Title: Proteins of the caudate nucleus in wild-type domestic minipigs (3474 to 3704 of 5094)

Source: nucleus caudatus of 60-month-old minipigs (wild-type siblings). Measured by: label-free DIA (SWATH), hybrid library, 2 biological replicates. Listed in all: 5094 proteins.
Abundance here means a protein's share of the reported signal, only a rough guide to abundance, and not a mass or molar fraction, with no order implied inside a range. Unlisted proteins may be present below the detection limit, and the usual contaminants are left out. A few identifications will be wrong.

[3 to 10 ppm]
symbol	protein name
AAMDC	Adiposis associated Mth938 domain containing
ABCG2	Broad substrate specificity ATP-binding cassette transporter ABCG2
ABLIM3	Actin binding LIM protein family member 3
ACSL4	long-chain-fatty-acid--CoA ligase
ADCK1	AarF domain-containing protein kinase 1
ADGRB3	Adhesion G protein-coupled receptor B3
ADPGK	ADP-dependent glucokinase
ALDH16A1	Aldehyde dehydrogenase 16 family member A1
ANKRD29	Ankyrin repeat domain 29
ANP32E	Acidic leucine-rich nuclear phosphoprotein 32 family member
APC	Adenomatous polyposis coli protein
APIP	Methylthioribulose-1-phosphate dehydratase
ARFGAP2	ADP-ribosylation factor GTPase-activating protein 2
ARFIP1	ADP ribosylation factor interacting protein 1
ARHGAP21	Rho GTPase-activating protein 21
ARL5A	ADP ribosylation factor like GTPase 5A
ASPHD2	Aspartate beta-hydroxylase domain-containing protein 2
ATP8A2	Phospholipid-transporting ATPase
AUP1	Lipid droplet-regulating VLDL assembly factor AUP1
BABAM1	BRISC and BRCA1-A complex member 1
BCAP29	B-cell receptor-associated protein
C18orf32	Chromosome 18 open reading frame 32
C19orf12	Chromosome 6 C19orf12 homolog
C2orf69	Chromosome 2 open reading frame 69
C4BPA	Complement component 4 binding protein alpha
CACNG3	Voltage-dependent calcium channel gamma-3 subunit
CCDC25	Coiled-coil domain-containing protein 25
CCDC43	Coiled-coil domain-containing protein 43
CDH10	Cadherin-10
CENPV	Centromere protein V
CERS2	sphingosine N-acyltransferase
CFH	Complement factor H
CHCHD4	Mitochondrial intermembrane space import and assembly protein 40
CHGA	Chromogranin-A
CKMT2	Creatine kinase S-type, mitochondrial
CLCN6	Chloride channel protein
CLIP3	CAP-Gly domain-containing linker protein 3
CNPY3	Protein canopy homolog 3
COBLL1	Cordon-bleu WH2 repeat protein like 1
COMMD5	COMM domain-containing protein 5
COPS7B	COP9 signalosome subunit 7B
CPSF6	Cleavage and polyadenylation specificity factor subunit 6
CPSF7	Cleavage and polyadenylation specificity factor subunit 7
CRYBB2	Beta-crystallin B2
CSNK1D	non-specific serine/threonine protein kinase
CSPG4	Chondroitin sulfate proteoglycan 4
CTPS2	CTP synthase
CTSL	Procathepsin L
CYTH1	Cytohesin 1
DCAKD	Dephospho-CoA kinase domain-containing protein
DDX42	ATP-dependent RNA helicase DDX42
DGKE	Diacylglycerol kinase
DGKQ	Diacylglycerol kinase
DNAAF5	Dynein axonemal assembly factor 5
DNASE2	Deoxyribonuclease-2-alpha
DOCK5	Dedicator of cytokinesis 5
DPCD	Protein DPCD
DPH6	Diphthine--ammonia ligase
DR1	Protein Dr1
DUSP15	Dual specificity protein phosphatase 15
DUT	Deoxyuridine 5'-triphosphate nucleotidohydrolase
ECHDC3	Enoyl-CoA hydratase domain-containing protein 3, mitochondrial
ECI2	Enoyl-CoA delta isomerase 2
EHD2	EH domain containing 2
EMC4	ER membrane protein complex subunit 4
ERGIC3	Endoplasmic reticulum-Golgi intermediate compartment protein
EVI5L	Ecotropic viral integration site 5 like
EXOC6	Exocyst complex component
F1RQP6	Laminin G domain-containing protein
FAM107B	Family with sequence similarity 107 member B
FAM136A	Protein FAM136A
FAM234A	Protein FAM234A
FBLN2	Fibulin-2
FERMT3	FERM domain containing kindlin 3
FGA	Fibrinogen alpha chain
FGF12	Fibroblast growth factor
FGFR3	Fibroblast growth factor receptor
FHIP2A	FHF complex subunit HOOK interacting protein 2A
FHIT	Bis(5'-adenosyl)-triphosphatase
FN1	Fibronectin
FUCA2	Alpha-L-fucosidase
GABRA4	Gamma-aminobutyric acid type A receptor subunit alpha4
GALC	Galactocerebrosidase
GAN	Gigaxonin
GBF1	Golgi-specific brefeldin A-resistance guanine nucleotide exchange factor 1
GDF1	Growth differentiation factor 1
GFER	Sulfhydryl oxidase
GFRA2	GDNF family receptor alpha-2
GLYR1	Cytokine-like nuclear factor N-PAC
GRK5	G protein-coupled receptor kinase
GRM7	Glutamate metabotropic receptor 7
GTF2F2	General transcription factor IIF subunit 2
HEATR5B	HEAT repeat-containing protein 5B
HID1	HID1 domain containing
HMGA1	High mobility group protein HMG-I/HMG-Y
HSPB8	Heat shock protein beta-8
HTATIP2	Protein HTATIP2
IER3IP1	Immediate early response 3-interacting protein 1
ITM2B	Integral membrane protein 2B
KCNAB1	Voltage-gated potassium channel subunit beta-1
KCNIP2	Potassium voltage-gated channel interacting protein 2
KCNJ10	Potassium inwardly rectifying channel subfamily J member 10
KIAA1191	Putative monooxygenase p33MONOX
KIFAP3	Kinesin associated protein 3
LACTB2	Endoribonuclease LACTB2
LAMTOR5	Ragulator complex protein LAMTOR5
LDHD	D-lactate dehydrogenase (cytochrome)
LIPT2	Octanoyl-[acyl-carrier-protein]:protein N-octanoyltransferase LIPT2, mitochondrial
LMBRD2	LMBR1 domain containing 2
LOC100521779	Cadherin domain-containing protein
LOC100524609	GOLD domain-containing protein
LOC100621521	ABI gene family member 3
LOC110261685	Chromobox 3
LRATD2	LRAT domain containing 2
LSM3	U6 snRNA-associated Sm-like protein LSm3
LSM5	U6 snRNA-associated Sm-like protein LSm5
LSP1	Lymphocyte specific protein 1
LUZP1	Leucine zipper protein 1
M6PR	Cation-dependent mannose-6-phosphate receptor
MAST1	non-specific serine/threonine protein kinase
MBNL2	Muscleblind like splicing regulator 2
MCAT	Malonyl-CoA-acyl carrier protein transacylase, mitochondrial
MCEE	Methylmalonyl-CoA epimerase, mitochondrial
METAP1	Methionine aminopeptidase
MIA2	Melanoma inhibitory activity protein 2
MICOS10	MICOS complex subunit MIC10
MIX23	Protein MIX23
MOGS	Mannosyl-oligosaccharide glucosidase
MPDZ	Multiple PDZ domain protein
MRPS23	Small ribosomal subunit protein mS23
MSMO1	Methylsterol monooxygenase 1
MT-CYB	Cytochrome b
MTIF2	Translation initiation factor IF-2, mitochondrial
MTR	Methionine synthase
NAA50	N-alpha-acetyltransferase 50
NCBP1	Nuclear cap-binding protein subunit 1
NCK2	Cytoplasmic protein
NOLC1	Nucleolar and coiled-body phosphoprotein 1
NT5C3B	5'-nucleotidase
NTNG1	Netrin-G1
NUB1	NEDD8 ultimate buster 1
NUBPL	Iron-sulfur cluster transfer protein NUBPL
OCIAD2	OCIA domain containing 2
OXA1L	Mitochondrial inner membrane protein OXA1L
OXSM	3-oxoacyl-[acyl-carrier-protein] synthase, mitochondrial
P01846	Ig lambda chain C region
PAOX	Polyamine oxidase
PBLD	Phenazine biosynthesis like protein domain containing
PCDHGA4	Protocadherin gamma-C3
PDCD4	Programmed cell death protein 4
PDE8B	Phosphodiesterase
PDHA1	Pyruvate dehydrogenase E1 component subunit alpha, somatic form, mitochondrial
PDZD8	PDZ domain-containing protein 8
PGBD5	PiggyBac transposable element derived 5
PIKFYVE	1-phosphatidylinositol 3-phosphate 5-kinase
PLCB4	1-phosphatidylinositol 4,5-bisphosphate phosphodiesterase
PLEKHA1	Pleckstrin homology domain containing A1
PLPPR1	Phospholipid phosphatase-related protein type 1
PLTP	Phospholipid transfer protein
PLXDC2	Plexin domain containing 2
PODXL	Podocalyxin
PPIP5K1	Inositol hexakisphosphate and diphosphoinositol-pentakisphosphate kinase
PPP1R12B	Protein phosphatase 1 regulatory subunit
PPP2CB	Serine/threonine-protein phosphatase
PPP4C	Serine/threonine-protein phosphatase
PPP6R1	Protein phosphatase 6 regulatory subunit 1
PSMG3	Proteasome assembly chaperone 3
PTCD3	Small ribosomal subunit protein mS39
PTPRE	Receptor-type tyrosine-protein phosphatase
PTS	6-pyruvoyl tetrahydrobiopterin synthase
PURG	Purine-rich element-binding protein gamma
RAB24	RAB24, member RAS onco family
RAB30	Ras-related protein Rab-30
RASAL1	RAS protein activator like 1
RASGRP2	RAS guanyl-releasing protein 2
RELN	Reelin
RIMS2	Regulating synaptic membrane exocytosis 2
RPA2	Replication protein A 32 kDa subunit
RPL37A	Large ribosomal subunit protein eL43
S100A4	Protein S100
SARS2	Serine--tRNA ligase, mitochondrial
SCN8A	Sodium channel protein
SCRG1	Stimulator of chondrosis 1
SESTD1	SEC14 domain and spectrin repeat-containing protein 1
SEZ6L2	Seizure 6-like protein 2
SHOC2	Leucine-rich repeat protein SHOC-2
SHROOM2	Shroom family member 2
SLC20A2	Phosphate transporter
SLC22A23	Solute carrier family 22 member 23
SLC8A3	Sodium/calcium exchanger 1
SMARCC2	SWI/SNF related, matrix associated, actin dependent regulator of chromatin subfamily c member 2
SNAPIN	SNARE-associated protein Snapin
SNRPF	Small nuclear ribonucleoprotein F
SPCS3	Signal peptidase complex subunit 3
SPTLC1	Serine palmitoyltransferase 1
SRGAP1	SLIT-ROBO Rho GTPase activating protein 1
SRSF9	Serine/arginine-rich splicing factor 9
STMN3	Stathmin
STOM	Stomatin
SYNGR2	Synaptogyrin
THA1	Threonine aldolase 1
TM7SF2	Delta(14)-sterol reductase TM7SF2
TMEM70	Transmembrane protein 70
TMEM9B	TMEM9 domain family member B
TOP1	DNA topoisomerase I
TOP2B	DNA topoisomerase 2
TP53BP2	Apoptosis-stimulating of p53 protein 2 isoform 1
TP53I11	Tumor protein p53-inducible protein 11
TRAPPC11	Trafficking protein particle complex subunit 11
TSC22D4	TSC22 domain family member 4
TSNAX	Translin-associated protein X
TSPAN15	Tetraspanin-15
UAP1L1	UDP-N-acetylhexosamine pyrophosphorylase-like protein 1
UBAP2L	Ubiquitin associated protein 2 like
UBTD2	Ubiquitin domain containing 2
UCKL1	Uridine-cytidine kinase
UGT8	2-hydroxyacylsphingosine 1-beta-galactosyltransferase
UQCC1	Ubiquinol-cytochrome c reductase complex assembly factor 1
USE1	Vesicle transport protein USE1
USP10	Ubiquitin carboxyl-terminal hydrolase
USP19	Ubiquitin carboxyl-terminal hydrolase 19
USP4	Ubiquitin carboxyl-terminal hydrolase 4
VPS28	Vacuolar protein sorting-associated protein 28 homolog
VPS41	Vacuolar protein sorting-associated protein 41 homolog
VWA1	von Willebrand factor A domain-containing protein 1
WASHC3	WASH complex subunit 3
WDR26	WD repeat-containing protein 26
WDR82	WD repeat-containing protein 82
YBX3	Y-box binding protein 3
ZFAND2B	AN1-type zinc finger protein 2B isoform X1
ZPR1	Zinc finger protein ZPR1